# ARHGEF38 Rho guanine nucleotide exchange factor 38, Homo sapiens

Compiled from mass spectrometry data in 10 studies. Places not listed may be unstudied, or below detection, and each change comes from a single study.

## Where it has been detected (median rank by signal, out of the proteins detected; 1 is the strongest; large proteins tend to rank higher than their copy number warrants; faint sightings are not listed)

  testis | #990 of 2000 (1 study)
  renal proximal tubular epithelial cells (Homo sapiens with BK polyomavirus) | #2600 of 6400 (1 study)
  BeWo b30 cells | #1900 of 3300 (1 study)
  renal proximal tubular epithelial cells | #3200 of 6400 (1 study)
  colorectal tumor | #6700 of 10000 (1 study)

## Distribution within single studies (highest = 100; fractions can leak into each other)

  SK-BR-3 cells 100, HCC70 cells 74, LCC2 cells 57, HCC1954 cells 55, down to MCF7 cells 30
  T47D cells 100, HCC1419 cells 80, SUM149PT cells 50, MDA-MB-157 cells 33, down to MCF7 cells 26
  MCF-12F cells mitochondria 100, T47D cells mitochondria 55, MDA-MB-231 cells mitochondria 1

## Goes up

  human Calu-3 lung adenocarcinoma cells | ancestral SARS-CoV-2 (3 days) vs not infected | 1.4-fold (n=3)

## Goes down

  early-stage non-small cell lung cancer tumours | squamous cell carcinoma vs adenocarcinoma | 2-fold (n=32)
  early-stage non-small cell lung cancer tumours | large cell neuroendocrine carcinoma vs adenocarcinoma | 1.4-fold (n=10)
  human SW620 colorectal adenocarcinoma cells vs human SW480 colorectal adenocarcinoma cells | SW620 vs SW480 cells | 1.7-fold (n=3)

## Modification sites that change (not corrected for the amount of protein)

  S55 phosphorylation (Q9NXL2): human NCI-H358 lung cancer cells | MRTX1257 (24 h) vs DMSO | 1.8-fold higher (n=4)